Proteins in laser-microdissected glomeruli from human kidney biopsies with focal segmental glomerulosclerosis

Glomeruli were cut by laser-capture microdissection from formalin-fixed, paraffin-embedded diagnostic kidney biopsies of people with primary focal segmental glomerulosclerosis (FSGS), a podocyte disease marked by foot process effacement, proteinuria and scarring of parts of some glomeruli. Proteins were extracted, digested and measured by label-free LC-MS. Fixed archival tissue and the small amount of material limit detection to the more abundant glomerular proteins.

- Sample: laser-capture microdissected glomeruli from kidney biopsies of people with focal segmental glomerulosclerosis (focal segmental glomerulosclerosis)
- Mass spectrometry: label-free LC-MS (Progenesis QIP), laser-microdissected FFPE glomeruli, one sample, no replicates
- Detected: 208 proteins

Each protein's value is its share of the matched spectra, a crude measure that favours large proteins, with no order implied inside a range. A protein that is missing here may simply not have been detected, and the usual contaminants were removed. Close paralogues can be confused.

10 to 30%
H2BC3 (Histone H2B type 1-B) [P33778].

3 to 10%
ACTG1 (Actin, cytoplasmic 2) [P63261]; ALB (Albumin) [P02768]; H2AC11/H2AC7/H2AC20/… (Histone H2A type 1) [P0C0S8]; H3C1/H3-3A/H3-4/… (Histone H3.1) [P68431]; RPS27A (Ubiquitin-ribosomal protein eS31 fusion protein) [P62979]; TUBA1A/TUBA1C (Tubulin alpha-1A chain) [Q71U36]; VIM (Vimentin) [P08670].

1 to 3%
ACTN4 (Alpha-actinin-4) [O43707]; AGRN (Agrin) [O00468]; ANXA2 (Annexin A2) [P07355]; H4C1 (Histone H4) [P62805]; HBA1 (Hemoglobin subunit alpha) [P69905]; HBB (Hemoglobin subunit beta) [P68871]; HSPA1A/HSPA1B (Heat shock 70 kDa protein 1A) [P0DMV8]; LAMB2 (Laminin subunit beta-2) [P55268]; LAMC1 (Laminin subunit gamma-1) [P11047]; LMNA (Prelamin-A/C) [P02545]; MYH9 (Myosin-9) [P35579]; PDLIM2 (PDZ and LIM domain protein 2) [Q96JY6].

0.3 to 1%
ANXA1 (Annexin A1) [P04083]; ANXA5 (Annexin A5) [P08758]; ATP5F1A (ATP synthase F(1) complex subunit alpha, mitochondrial) [P25705]; ATP5F1B (ATP synthase F(1) complex subunit beta, mitochondrial) [P06576]; COL4A2 (Collagen alpha-2(IV) chain) [P08572]; COL6A1 (Collagen alpha-1(VI) chain) [P12109]; DEFA1/DEFA3 (Neutrophil defensin 1) [P59665]; EZR (Ezrin) [P15311]; GAPDH (Glyceraldehyde-3-phosphate dehydrogenase) [P04406]; GSN (Gelsolin) [P06396]; H1-4 (Histone H1.4) [P10412]; HBD (Hemoglobin subunit delta) [P02042]; HNRNPA2B1 (Heterogeneous nuclear ribonucleoproteins A2/B1) [P22626]; HSP90AA1 (Heat shock protein HSP 90-alpha) [P07900]; HSPA8 (Heat shock cognate 71 kDa protein) [P11142]; HSPB1 (Heat shock protein beta-1) [P04792]; KRT8 (Keratin, type II cytoskeletal 8) [P05787]; MYL6 (Myosin light polypeptide 6) [P60660]; NES (Nestin) [P48681].
NHERF1 (Na(+)/H(+) exchange regulatory cofactor NHE-RF1) [O14745]; NID1 (Nidogen-1) [P14543]; PGK1 (Phosphoglycerate kinase 1) [P00558]; PRDX1 (Peroxiredoxin-1) [Q06830]; PRDX2 (Peroxiredoxin-2) [P32119]; VCL (Vinculin) [P18206].

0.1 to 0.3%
A2M (Alpha-2-macroglobulin) [P01023]; AHCY (Adenosylhomocysteinase) [P23526]; ALDOB (Fructose-bisphosphate aldolase B) [P05062]; AMBP (Protein AMBP) [P02760]; ANXA6 (Annexin A6) [P08133]; APCS (Serum amyloid P-component) [P02743]; APOE (Apolipoprotein E) [P02649]; ARPC4 (Actin-related protein 2/3 complex subunit 4) [P59998]; BCAM (Basal cell adhesion molecule) [P50895]; C3 (Complement C3) [P01024]; C9 (Complement component C9) [P02748]; CALD1 (Caldesmon) [Q05682]; CALM1/CALM2/CALM3 (Calmodulin-1) [P0DP23]; CLU (Clusterin) [P10909]; COL18A1 (Collagen alpha-1(XVIII) chain) [P39060]; COL4A3 (Collagen alpha-3(IV) chain) [Q01955]; COL6A2 (Collagen alpha-2(VI) chain) [P12110]; CRIP2 (Cysteine-rich protein 2) [P52943]; CROCC (Rootletin) [Q5TZA2]; DES (Desmin) [P17661]; ENO1 (Alpha-enolase) [P06733]; FGA (Fibrinogen alpha chain) [P02671]; FGB (Fibrinogen beta chain) [P02675]; FGG (Fibrinogen gamma chain) [P02679]; GNAT2 (Guanine nucleotide-binding protein G(t) subunit alpha-2) [P19087].
H2AX (Histone H2AX) [P16104]; H2BC26 (Histone H2B type 3-B) [Q8N257]; HBG2 (Hemoglobin subunit gamma-2) [P69892]; HLA-A (HLA class I histocompatibility antigen, A alpha chain) [P04439]; HLA-B (HLA class I histocompatibility antigen, B alpha chain) [P01889]; HNRNPH2 (Heterogeneous nuclear ribonucleoprotein H2) [P55795]; HNRNPK (Heterogeneous nuclear ribonucleoprotein K) [P61978]; HSP90AB1 (Heat shock protein HSP 90-beta) [P08238]; HSPA5 (Endoplasmic reticulum chaperone BiP) [P11021]; HSPA9 (Stress-70 protein, mitochondrial) [P38646]; HSPD1 (60 kDa heat shock protein, mitochondrial) [P10809]; IGHA1 (Immunoglobulin heavy constant alpha 1) [P01876]; IGHG1 (Immunoglobulin heavy constant gamma 1) [P01857]; IGHM (Immunoglobulin heavy constant mu) [P01871]; JUP (Junction plakoglobin) [P14923]; KRT18 (Keratin, type I cytoskeletal 18) [P05783]; LDHA (L-lactate dehydrogenase A chain) [P00338]; LDHB (L-lactate dehydrogenase B chain) [P07195]; LGALS7 (Galectin-7) [P47929]; LMNB2 (Lamin-B2) [Q03252]; LYZ (Lysozyme C) [P61626]; MSN (Moesin) [P26038]; MYL12B (Myosin regulatory light chain 12B) [O14950]; MYO1C (Unconventional myosin-Ic) [O00159]; NEFH (Neurofilament heavy polypeptide) [P12036].
NHERF2 (Na(+)/H(+) exchange regulatory cofactor NHE-RF2) [Q15599]; NPNT (Nephronectin) [Q6UXI9]; PDIA3 (Protein disulfide-isomerase A3) [P30101]; PEBP1 (Phosphatidylethanolamine-binding protein 1) [P30086]; PKM (Pyruvate kinase PKM) [P14618]; RAB1A/RAB1C/RAB1B (Ras-related protein Rab-1A) [P62820]; S100A6 (Protein S100-A6) [P06703]; SYNPO (Synaptopodin) [Q8N3V7]; TAGLN2 (Transgelin-2) [P37802]; TPI1 (Triosephosphate isomerase) [P60174]; TPM4 (Tropomyosin alpha-4 chain) [P67936]; TUBB (Tubulin beta chain) [P07437]; VTN (Vitronectin) [P04004]; YWHAB (14-3-3 protein beta/alpha) [P31946]; YWHAG (14-3-3 protein gamma) [P61981]; YWHAZ (14-3-3 protein zeta/delta) [P63104].

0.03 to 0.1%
ACO2 (Aconitate hydratase, mitochondrial) [Q99798]; ACSL1 (Long-chain-fatty-acid--CoA ligase 1) [P33121]; ACTN2 (Alpha-actinin-2) [P35609]; ACTN3 (Alpha-actinin-3) [Q08043]; AKR1A1 (Aldo-keto reductase family 1 member A1) [P14550]; ALDOA (Fructose-bisphosphate aldolase A) [P04075]; ANKRD12 (Ankyrin repeat domain-containing protein 12) [Q6UB98]; ARG1 (Arginase-1) [P05089]; ARHGDIA (Rho GDP-dissociation inhibitor 1) [P52565]; AZGP1 (Zinc-alpha-2-glycoprotein) [P25311]; BHMT (Betaine--homocysteine S-methyltransferase 1) [Q93088]; BHMT2 (S-methylmethionine--homocysteine S-methyltransferase BHMT2) [Q9H2M3]; C4A (Complement C4-A) [P0C0L4]; C4BPA (C4b-binding protein alpha chain) [P04003]; C8G (Complement component C8 gamma chain) [P07360]; CA1 (Carbonic anhydrase 1) [P00915]; CAPZA1 (F-actin-capping protein subunit alpha-1) [P52907]; CAT (Catalase) [P04040]; CNDP2 (Cytosolic non-specific dipeptidase) [Q96KP4]; COL4A1 (Collagen alpha-1(IV) chain) [P02462]; COL4A5 (Collagen alpha-5(IV) chain) [P29400].
DNAJB13 (DnaJ homolog subfamily B member 13) [P59910]; EEF1A1/EEF1A1P5 (Elongation factor 1-alpha 1) [P68104]; EIF4A2 (Eukaryotic initiation factor 4A-II) [Q14240]; FADS2 (Acyl-CoA 6-desaturase) [O95864]; FBLN1 (Fibulin-1) [P23142]; GATM (Glycine amidinotransferase, mitochondrial) [P50440]; GFAP (Glial fibrillary acidic protein) [P14136]; GNA12 (Guanine nucleotide-binding protein subunit alpha-12) [Q03113]; GNAS (Guanine nucleotide-binding protein G(s) subunit alpha isoforms short) [P63092]; GNG12 (Guanine nucleotide-binding protein G(I)/G(S)/G(O) subunit gamma-12) [Q9UBI6]; H3-7 (Histone H3-7) [Q5TEC6]; HLA-DRB1 (HLA class II histocompatibility antigen, DRB1 beta chain) [P01911]; HNRNPD (Heterogeneous nuclear ribonucleoprotein D0) [Q14103]; HSP90B1 (Endoplasmin) [P14625]; HSPA2 (Heat shock-related 70 kDa protein 2) [P54652]; HSPA6 (Heat shock 70 kDa protein 6) [P17066]; HSPE1 (10 kDa heat shock protein, mitochondrial) [P61604]; IGHG3 (Immunoglobulin heavy constant gamma 3) [P01860]; IGKV3-11 (Immunoglobulin kappa variable 3-11) [P04433]; IGLL5/IGLC6/IGLC1/… (Immunoglobulin lambda-like polypeptide 5) [B9A064]; INA (Alpha-internexin) [Q16352].
ITGA3 (Integrin alpha-3) [P26006]; ITGB1 (Integrin beta-1) [P05556]; KRT19 (Keratin, type I cytoskeletal 19) [P08727]; KRT7 (Keratin, type II cytoskeletal 7) [P08729]; LASP1 (LIM and SH3 domain protein 1) [Q14847]; LMNB1 (Lamin-B1) [P20700]; MYH6 (Myosin-6) [P13533]; MYL3 (Myosin light chain 3) [P08590]; NCL (Nucleolin) [P19338]; NEFL (Neurofilament light polypeptide) [P07196]; NXPE3 (NXPE family member 3) [Q969Y0]; PCBP1 (Poly(rC)-binding protein 1) [Q15365]; PCBP2 (Poly(rC)-binding protein 2) [Q15366]; PEX3 (Peroxisomal biogenesis factor 3) [P56589]; PODXL (Podocalyxin) [O00592]; POTEI (POTE ankyrin domain family member I) [P0CG38]; PPFIA3 (Liprin-alpha-3) [O75145]; PPIA (Peptidyl-prolyl cis-trans isomerase A) [P62937]; PRDX6 (Peroxiredoxin-6) [P30041]; RAN (GTP-binding nuclear protein Ran) [P62826]; RPS28 (Small ribosomal subunit protein eS28) [P62857].
RPS3 (Small ribosomal subunit protein uS3) [P23396]; S100A9 (Protein S100-A9) [P06702]; SERPINA3 (Alpha-1-antichymotrypsin) [P01011]; SFN (14-3-3 protein sigma) [P31947]; SH3GL1 (Endophilin-A2) [Q99961]; TF (Serotransferrin) [P02787]; TINAGL1 (Tubulointerstitial nephritis antigen-like) [Q9GZM7]; TKT (Transketolase) [P29401]; TPM2 (Tropomyosin beta chain) [P07951]; TPM3 (Tropomyosin alpha-3 chain) [P06753]; TRAP1 (Heat shock protein 75 kDa, mitochondrial) [Q12931]; TUBA4A (Tubulin alpha-4A chain) [P68366]; TXNDC5 (Thioredoxin domain-containing protein 5) [Q8NBS9]; YWHAE (14-3-3 protein epsilon) [P62258]; YWHAQ (14-3-3 protein theta) [P27348]; ZMAT4 (Zinc finger matrin-type protein 4) [Q9H898].

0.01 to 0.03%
ACAA2 (3-ketoacyl-CoA thiolase, mitochondrial) [P42765]; ACSM2B (Acyl-coenzyme A synthetase ACSM2B, mitochondrial) [Q68CK6]; ACTN1 (Alpha-actinin-1) [P12814]; APOA4 (Apolipoprotein A-IV) [P06727]; BAGE2 (B melanoma antigen 2) [Q86Y30]; CFHR1 (Complement factor H-related protein 1) [Q03591]; EHD3 (EH domain-containing protein 3) [Q9NZN3]; FBP1 (Fructose-1,6-bisphosphatase 1) [P09467]; HNRNPR (Heterogeneous nuclear ribonucleoprotein R) [O43390]; HP1BP3 (Heterochromatin protein 1-binding protein 3) [Q5SSJ5]; HSPA7 (Putative heat shock 70 kDa protein 7) [P48741]; MPP3 (MAGUK p55 subfamily member 3) [Q13368]; NID2 (Nidogen-2) [Q14112]; PKLR (Pyruvate kinase PKLR) [P30613]; RPS9 (Small ribosomal subunit protein uS4) [P46781]; SRSF3 (Serine/arginine-rich splicing factor 3) [P84103].
TMEM109 (Voltage-gated monoatomic cation channel TMEM109) [Q9BVC6]; TUBB4B (Tubulin beta-4B chain) [P68371].

Besides histones and cytoskeletal proteins, the list carries the glomerular basement membrane components laminin beta-2, laminin gamma-1, agrin, nidogen-1 and collagen IV alpha-2. It also includes podocyte-enriched proteins such as alpha-actinin-4, nestin, PDLIM2 and ezrin. Hemoglobins, albumin and neutrophil defensins come from blood in the glomerular capillaries. Values are each protein's share of the total measured protein signal, not absolute amounts.